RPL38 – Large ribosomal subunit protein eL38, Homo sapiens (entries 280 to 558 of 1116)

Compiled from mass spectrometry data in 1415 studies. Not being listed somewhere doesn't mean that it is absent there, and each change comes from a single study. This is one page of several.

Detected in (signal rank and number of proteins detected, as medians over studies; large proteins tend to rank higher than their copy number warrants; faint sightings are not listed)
• MD55A3 cells; rank 810 of 7700 (1 study)
• cultured cancer cells; rank 840 of 8300 (1 study)
• lung tumor; rank 660 of 5100 (4 studies, 510 to 1600)
• RCC4 cells; rank 740 of 6300 (1 study)
• 293T cells; rank 680 of 5400 (2 studies, 430 to 930)
• CD34+ hematopoietic stem/progenitor cells; rank 780 of 7000 (1 study)
• hTERT RPE-1 cells; rank 780 of 7100 (3 studies, 650 to 2500)
• RPE1 cells; rank 520 of 3000 (5 studies, 210 to 790)
• LS1034 cells; rank 830 of 7900 (1 study)
• T-ALL cells; rank 650 of 4800 (2 studies, 310 to 990)
• monocyte-derived mature dendritic cells (Homo sapiens with Human alphaherpesvirus 1); rank 580 of 3900 (1 study)
• SNU-423 cells; rank 760 of 6600 (1 study)
• OECM-1 cells; rank 770 of 6700 (1 study)
• HPDE cells; rank 470 of 2500 (1 study)
• pelvis; rank 700 of 5400 (1 study)
• H4 neuroglioma cells; rank 560 of 3500 (1 study)
• peripheral blood leukemia cells; rank 710 of 5600 (3 studies, 650 to 930)
• D283 Med cells; rank 940 of 9600 (1 study)
• GAMG cells; rank 800 of 7000 (2 studies, 780 to 820)
• luminal progenitor cells; rank 740 of 5800 (1 study)
• epidermis; rank 420 of 1900 (3 studies, 170 to 890)
• LM3 cells; rank 700 of 5300 (1 study)
• bone marrow mesenchymal stem cells; rank 810 of 7100 (1 study)
• choroid plexus organoids; rank 770 of 6300 (1 study)
• aortic endothelial cells; rank 760 of 6100 (2 studies, 250 to 1300)
• THP-1 macrophages (Homo sapiens with Vaccinia virus); rank 830 of 7200 (1 study)
• monocyte-derived mature dendritic cells (Homo sapiens with Human alphaherpesvirus 2); rank 610 of 3900 (1 study)
• THP-1 cells; rank 650 of 4400 (17 studies, middle half 420 to 820)
• A549-ACE2 cells; rank 740 of 5700 (3 studies, 540 to 2700)
• myoblasts; rank 510 of 2700 (2 studies, 370 to 650)
• RMG-1 cells; rank 490 of 2500 (1 study)
• A549 cells (Homo sapiens with Influenza A virus); rank 820 of 7100 (4 studies, 530 to 1100)
• Huh7 cells (Homo sapiens with MERS coronavirus); rank 820 of 6900 (1 study)
• intestinal organoid monolayers (Homo sapiens with microbial community); rank 780 of 6300 (1 study)
• skull bone marrow; rank 650 of 4300 (1 study)
• glioblastoma primary cells; rank 560 of 3200 (1 study)
• adrenal gland; rank 740 of 5600 (2 studies, 610 to 870)
• T cells; rank 610 of 3700 (7 studies, 250 to 1400)
• bone marrow plasma cells; rank 700 of 4900 (2 studies, 82 to 1300)
• ovary; rank 600 of 3600 (2 studies, 340 to 870)
• MCF7-TR cells; rank 360 of 1300 (1 study)
• SW48 cells; rank 580 of 3400 (1 study)
• A549-ACE2 cells (Homo sapiens with Severe acute respiratory syndrome coronavirus 2); rank 760 of 5700 (3 studies, 550 to 2600)
• OMM2.3 cells; rank 580 of 3300 (1 study)
• SK-N-SH cells (Homo sapiens with Severe acute respiratory syndrome coronavirus 2); rank 690 of 4600 (1 study)
• mature monocyte-derived dendritic cells; rank 620 of 3800 (1 study)
• CD4+ T cells; rank 730 of 5200 (4 studies, 540 to 1500)
• embryonic stem cells; rank 860 of 7100 (6 studies, 220 to 1700)
• liver metastasis; rank 850 of 7000 (1 study)
• THP-1 cells (Homo sapiens with Semliki Forest virus); rank 720 of 4900 (1 study)
• SW480 and SW620 cells; rank 620 of 3700 (1 study)
• A549 cells; rank 810 of 6200 (28 studies, middle half 360 to 1500)
• giant cell tumor of bone cells; rank 860 of 7000 (1 study)
• kidney cortex; rank 620 of 3600 (2 studies, 49 to 1200)
• PL45 cells; rank 520 of 2500 (1 study)
• T47D cells; rank 680 of 4300 (8 studies, middle half 520 to 760)
• KARPAS-45 cells; rank 600 of 3400 (1 study)
• DKFZ-BT40 cells; rank 780 of 5600 (1 study)
• HMC3 cells; rank 930 of 8100 (2 studies, 430 to 1400)
• HFF-1 cells; rank 710 of 4700 (4 studies, 440 to 1300)
• vestibular schwannoma; rank 240 of 530 (1 study)
• iPSC-derived cardiac cells; rank 870 of 6800 (1 study)
• bone marrow reticulocytes; rank 440 of 1700 (1 study)
• AsPC-1 cells; rank 670 of 4000 (3 studies, 480 to 910)
• breast cell lines; rank 510 of 2300 (1 study)
• WM-266-4 cells; rank 530 of 2500 (1 study)
• HPNE cells; rank 750 of 4900 (1 study)
• pericytes (Homo sapiens with Human immunodeficiency virus 1 with Severe acute respiratory syndrome coronavirus 2); rank 860 of 6500 (1 study)
• LNCaP cells; rank 820 of 6000 (5 studies, 440 to 1100)
• RPTEC/TERT1 cells; rank 620 of 3300 (2 studies, 610 to 620)
• chorionic villus; rank 280 of 680 (1 study)
• hepatic progenitor cells; rank 620 of 3400 (1 study)
• transplanted colon organoids; rank 730 of 4700 (1 study)
• pericytes; rank 870 of 6500 (1 study)
• colorectal cancer organoids; rank 850 of 6200 (3 studies, 270 to 1400)
• prostate; rank 740 of 4700 (2 studies, 370 to 1100)
• cancer-associated fibroblasts; rank 880 of 6700 (2 studies, 250 to 1500)
• A431/CCKBR cells; rank 640 of 3500 (1 study)
• AML blasts; rank 820 of 5800 (2 studies, 650 to 1000)
• liver sinusoidal endothelial cells; rank 900 of 6800 (1 study)
• gastric tumor tissue immune cells; rank 440 of 1600 (1 study)
• Burkitt lymphoma tumor; rank 760 of 4900 (1 study)
• U-87 MG cells; rank 780 of 5200 (4 studies, 300 to 1200)
• Huh-7 Lunet cells; rank 570 of 2700 (1 study)
• HPB-ALL cells; rank 620 of 3200 (1 study)
• mature monocyte-derived dendritic cells (Homo sapiens with human herpesvirus 2); rank 680 of 3800 (1 study)
• Huh7 cells (Homo sapiens with SARS coronavirus); rank 880 of 6500 (1 study)
• head and neck squamous cell carcinoma tumor; rank 1100 of 9200 (1 study)
• SiHa cells; rank 420 of 1400 (1 study)
• cardiac organoids; rank 800 of 5200 (2 studies, 460 to 1100)
• UMRC-2 cells; rank 540 of 2400 (1 study)
• CD3+ T cells; rank 620 of 3100 (1 study)
• SD-1 cells; rank 840 of 5700 (1 study)
• A549 cells (Homo sapiens with Simian adenovirus Y25 with Severe acute respiratory syndrome coronavirus 2); rank 880 of 6400 (1 study)
• H441 cells; rank 960 of 7600 (3 studies, 810 to 1200)
• Caco-2 cells; rank 740 of 4500 (7 studies, 40 to 3500)
• adrenal medulla; rank 550 of 2400 (1 study)
• kidney organoids; rank 690 of 3800 (2 studies, 630 to 750)
• 293T cells (Homo sapiens with Severe acute respiratory syndrome coronavirus 2); rank 970 of 7600 (1 study)
• SCaBER cells; rank 820 of 5400 (1 study)
• MO3.13 cells; rank 500 of 2000 (3 studies, 490 to 1700)
• HaCaT cells; rank 540 of 2300 (10 studies, middle half 340 to 1200)
• ALL-SIL cells; rank 650 of 3300 (1 study)
• OMM2.5 cells; rank 650 of 3400 (1 study)
• cerebral organoids; rank 830 of 5400 (9 studies, middle half 600 to 910)
• Ishikawa cells; rank 830 of 5400 (2 studies, 810 to 840)
• seminal vesicle; rank 480 of 1800 (1 study)
• MIA PaCa-2 cells; rank 810 of 5100 (13 studies, middle half 370 to 970)
• BT-474 cells; rank 860 of 5800 (4 studies, 290 to 2000)
• OKF6/TERT1 cells; rank 730 of 4100 (1 study)
• lung; rank 820 of 5300 (6 studies, 530 to 2100)
• Ewing sarcoma xenograft tumors (Homo sapiens with Mus musculus); rank 850 of 5600 (1 study)
• amnion; rank 520 of 2100 (1 study)
• mammary xenograft tumor (Homo sapiens with Mus musculus); rank 1000 of 8100 (1 study)
• PeTa cells; rank 700 of 3700 (1 study)
• U2OS cells; rank 830 of 5200 (18 studies, middle half 460 to 1000)
• pericytes (Homo sapiens with Severe acute respiratory syndrome coronavirus 2); rank 930 of 6500 (1 study)
• 1BR3-hTERT cells; rank 990 of 7400 (1 study)
• JeKo-1 cells; rank 860 of 5500 (1 study)
• SCC61 cells; rank 660 of 3300 (1 study)
• LOUCY cells; rank 700 of 3600 (1 study)
• colorectal tumor; rank 740 of 4000 (5 studies, 120 to 2000)
• H226 cells; rank 650 of 3100 (1 study)
• myotubes; rank 560 of 2300 (2 studies, 450 to 670)
• anus; rank 590 of 2600 (1 study)
• MDA-MB-231 cells; rank 770 of 4300 (38 studies, middle half 530 to 1000)
• regulatory T cells; rank 650 of 3100 (1 study)
• low-grade serous ovarian cancer cells; rank 680 of 3400 (1 study)
• iPSC-derived astrocytes; rank 970 of 6800 (4 studies, 780 to 1200)
• conventional CD4+ T cells; rank 640 of 3000 (1 study)
• BT-20 cells; rank 910 of 6000 (2 studies, 420 to 1400)
• OCI-AML2 cells; rank 850 of 5200 (2 studies, 280 to 1400)
• naive T cells; rank 870 of 5400 (1 study)
• 786-O cells; rank 550 of 2200 (1 study)
• monocyte-derived macrophages; rank 840 of 5000 (8 studies, middle half 450 to 1100)
• colon organoids; rank 690 of 3300 (3 studies, 630 to 780)
• bladder cancer cell lines; rank 840 of 4900 (1 study)
• HepAD38 cells; rank 790 of 4400 (1 study)
• hepatic stellate cells; rank 960 of 6400 (1 study)
• naive B cells; rank 690 of 3300 (2 studies, 580 to 800)
• peripheral blood leukocytes; rank 770 of 4100 (1 study)
• CD8+ CAR-T cells; rank 960 of 6400 (1 study)
• esophagus; rank 640 of 2800 (6 studies, 87 to 1300)
• RT-112 cells; rank 610 of 2600 (2 studies, 160 to 1100)
• tumor pericytes; rank 910 of 5600 (1 study)
• UM-UC-3 cells; rank 780 of 4100 (2 studies, 530 to 1000)
• SQ20B cells; rank 690 of 3200 (1 study)
• glioblastoma tumor; rank 680 of 3100 (1 study)
• HPAF-II cells; rank 750 of 3800 (2 studies, 500 to 1000)
• myoblasts (Homo sapiens with Zika virus); rank 700 of 3300 (1 study)
• iPSC-derived macrophages; rank 830 of 4500 (4 studies, 370 to 1200)
• LGG275 astrocytoma cells; rank 900 of 5300 (1 study)
• skin fibroblasts; rank 790 of 4100 (8 studies, middle half 640 to 960)
• SKOV3-IP1 cells; rank 980 of 6300 (1 study)
• cortex-derived Silk-Ovarioids; rank 300 of 580 (1 study)
• Expi293F cells; rank 720 of 3400 (1 study)
• Hep3B2.1-7 cells; rank 1000 of 6600 (1 study)
• C1R cells; rank 590 of 2200 (1 study)
• HCT-15 cells; rank 970 of 5900 (2 studies, 160 to 1800)
• placenta barrier model; rank 1100 of 7000 (1 study)
• CD8+ T cells; rank 650 of 2600 (3 studies, 540 to 750)
• H1944 cells; rank 650 of 2700 (1 study)
• cortical neurons; rank 590 of 2200 (1 study)
• AC16 cells (Homo sapiens with Severe acute respiratory syndrome coronavirus 2); rank 840 of 4400 (1 study)
• neuroblastoma cells; rank 610 of 2300 (2 studies, 190 to 1000)
• medulla-derived Silk-Ovarioids; rank 310 of 580 (1 study)
• KGN cells; rank 820 of 4100 (3 studies, 320 to 1100)
• RH36 cells; rank 840 of 4300 (1 study)
• HK-2 cells (Homo sapiens with Severe acute respiratory syndrome coronavirus 2); rank 850 of 4300 (1 study)
• EBC-1 cells; rank 910 of 5000 (2 studies, 460 to 1400)
• SK-N-BE(2) cells (Homo sapiens with Human alphaherpesvirus 3); rank 970 of 5600 (1 study)
• SNU-475 cells; rank 410 of 1000 (1 study)
• induced hepatocytes; rank 1000 of 5900 (1 study)
• enteroids; rank 1000 of 6300 (1 study)
• Huh7 cells (Homo sapiens with Severe acute respiratory syndrome coronavirus 2); rank 1000 of 5900 (2 studies, 780 to 1200)
• BT-549 cells; rank 1000 of 5900 (4 studies, 560 to 2500)
• MKN cells; rank 620 of 2200 (1 study)
• buccal epithelial cells; rank 280 of 440 (1 study)
• placenta; rank 660 of 2500 (1 study)
• primary hepatocytes; rank 920 of 4900 (3 studies, 550 to 2100)
• mature scar; rank 500 of 1400 (1 study)
• medulloblastoma tumor; rank 1200 of 8300 (1 study)
• LNCaP-abl cells; rank 570 of 1900 (1 study)
• Calu-3 cells (Homo sapiens with Severe acute respiratory syndrome coronavirus 2); rank 1100 of 7400 (4 studies, 240 to 2200)
• OSU-CLL cells; rank 380 of 840 (1 study)
• brainstem; rank 840 of 4000 (1 study)
• fibroblasts (Homo sapiens with human cytomegalovirus); rank 1100 of 6600 (1 study)
• 3D bone model; rank 770 of 3300 (1 study)
• parietal cortex; rank 810 of 3700 (1 study)
• A673 cells; rank 1000 of 5900 (2 studies, 690 to 1400)
• coronary artery smooth muscle cells; rank 800 of 3600 (2 studies, 800 to 810)
• HepaRG cells; rank 630 of 2200 (3 studies, 500 to 660)
• alveolar type 2 epithelial cells; rank 690 of 2600 (1 study)
• iPSC-derived midbrain progenitor cells; rank 1100 of 6700 (1 study)
• UPMD2 cells; rank 760 of 3200 (1 study)
• cultured breast cell line; rank 1100 of 6900 (1 study)
• OE19 cells; rank 780 of 3200 (1 study)
• colorectal adenoma; rank 990 of 5200 (2 studies, 680 to 1300)
• OCI-AML5 cells; rank 1100 of 5900 (1 study)
• iPSC-derived neural cells; rank 1200 of 8300 (1 study)
• HFFF-TERT fibroblasts (Homo sapiens with Vaccinia virus); rank 1200 of 6900 (2 studies, 620 to 1700)
• differentiated neural progenitor cells; rank 1100 of 5900 (1 study)
• Calu-3 cells; rank 1200 of 7400 (2 studies, 970 to 1400)
• Caco-2 cells (Homo sapiens with Severe acute respiratory syndrome coronavirus 2); rank 980 of 5100 (4 studies, 480 to 1700)
• A375R cells; rank 1000 of 5600 (1 study)
• breast tumor; rank 840 of 3700 (8 studies, middle half 660 to 960)
• glioblastoma stem cells; rank 760 of 2900 (2 studies, 330 to 1200)
• MDA-MB-436 cells; rank 560 of 1600 (1 study)
• osteosarcoma cells; rank 1200 of 7100 (1 study)
• SK-N-SH cells (Homo sapiens with West Nile virus); rank 790 of 3200 (1 study)
• differentiated neurons; rank 790 of 3200 (1 study)
• induced neurons; rank 1100 of 5900 (5 studies, 560 to 2100)
• dermal lymphatic endothelial cells; rank 960 of 4600 (1 study)
• olfactory neuroepithelial cells; rank 760 of 2900 (1 study)
• JSQ-3 cells; rank 810 of 3300 (1 study)
• glioblastoma cells; rank 860 of 3600 (7 studies, 440 to 2000)
• thyroid gland; rank 910 of 4100 (2 studies, 390 to 1400)
• MOLT-4 cells; rank 1100 of 5600 (2 studies, 890 to 1200)
• skeletal muscle fibers; rank 640 of 2000 (2 studies, 380 to 900)
• memory T cells; rank 1100 of 5500 (1 study)
• myocardium; rank 760 of 2800 (1 study)
• HCCLM3 cells; rank 1100 of 5800 (1 study)
• NT2-D1 cells; rank 1000 of 4800 (1 study)
• ventricular zone; rank 740 of 2600 (1 study)
• tumor; rank 1200 of 6200 (1 study)
• endometrial stromal cells; rank 520 of 1300 (1 study)
• liver; rank 1000 of 4700 (19 studies, middle half 590 to 1400)
• synovial membrane; rank 1200 of 7000 (1 study)
• HFFF-TERT fibroblasts; rank 1200 of 6900 (2 studies, 640 to 1800)
• C-28/I2 cells; rank 910 of 3800 (1 study)
• low-density neutrophils; rank 840 of 3200 (1 study)
• SK-N-SH cells (Homo sapiens with Japanese encephalitis virus); rank 840 of 3200 (1 study)
• breast; rank 1100 of 5900 (3 studies, 900 to 2100)
• osteoblasts; rank 1300 of 7100 (1 study)
• bronchial epithelial cells; rank 910 of 3700 (3 studies, 680 to 2800)
• cortical plate; rank 760 of 2600 (1 study)
• HSMM-C3 cells; rank 960 of 4100 (1 study)
• thoracic aorta; rank 1200 of 6800 (1 study)
• pancreatic islets; rank 1000 of 4700 (3 studies, 780 to 1300)
• U1 cells (Homo sapiens with Human immunodeficiency virus 1); rank 1200 of 6400 (1 study)
• stem cell-derived islets; rank 1000 of 4700 (1 study)
• olfactory mucosa; rank 870 of 3300 (1 study)
• DKFZ-BT66 cells; rank 1100 of 5700 (1 study)
• A1847 cells; rank 1000 of 4400 (1 study)
• Tig120 fibroblasts; rank 890 of 3500 (1 study)
• PANC-1 and stellate cell co-culture; rank 710 of 2200 (1 study)
• macrophages; rank 950 of 3900 (1 study)
• HEL92.1.7 cells; rank 1200 of 5800 (1 study)
• astrocytes (Homo sapiens with Human immunodeficiency virus 1 with Severe acute respiratory syndrome coronavirus 2); rank 1100 of 5600 (1 study)
• colon; rank 910 of 3500 (10 studies, middle half 700 to 1400)
• paraganglioma; rank 900 of 3500 (1 study)
• astrocytes (Homo sapiens with Severe acute respiratory syndrome coronavirus 2); rank 1100 of 5600 (1 study)
• NCI-H1975 cells; rank 1100 of 5500 (2 studies, 470 to 1800)
• thyroid; rank 720 of 2200 (1 study)
• gastric tumor stroma; rank 610 of 1500 (1 study)
• gastric tumor tissue; rank 600 of 1500 (1 study)
• iPSC-derived microglia; rank 1100 of 4800 (4 studies, 650 to 2000)
• NCI-H1568 cells; rank 1300 of 7200 (1 study)
• U251 cells; rank 1100 of 5400 (3 studies, 590 to 1200)
• pancreatic stellate cells; rank 800 of 2600 (2 studies, 240 to 1400)
• gingiva; rank 590 of 1400 (1 study)
• SUIT-2 cells; rank 750 of 2300 (2 studies, 480 to 1000)
• iPSC-derived neuronal cells; rank 1400 of 7600 (1 study)
• KM12L4a cells; rank 1200 of 5600 (1 study)
• AML cells; rank 1200 of 5800 (4 studies, 350 to 2100)
• dental pulp stem cells; rank 1000 of 4400 (1 study)
• circulating osteoprogenitor cells; rank 840 of 2900 (1 study)
• sensorimotor cortex; rank 900 of 3200 (1 study)
• HFF-1 cells (Homo sapiens with Human betaherpesvirus 5); rank 1100 of 5100 (1 study)
• ovarian tumor; rank 1400 of 7300 (3 studies, 540 to 1800)
• A549 cells (Homo sapiens with Human adenovirus C serotype 5); rank 1200 of 5600 (1 study)
• SIG-M5 cells; rank 1200 of 5800 (1 study)
• 2-cell embryo; rank 1200 of 6100 (1 study)
• iPS cells; rank 1000 of 3800 (4 studies, 230 to 1100)
• bone marrow leukemic blasts; rank 750 of 2200 (1 study)
• intestinal organoids; rank 560 of 1200 (2 studies, 390 to 730)
• SKM-1 cells; rank 1300 of 6000 (1 study)
• SK-N-SH cells; rank 930 of 3300 (1 study)
• KG-1a cells; rank 1300 of 6000 (1 study)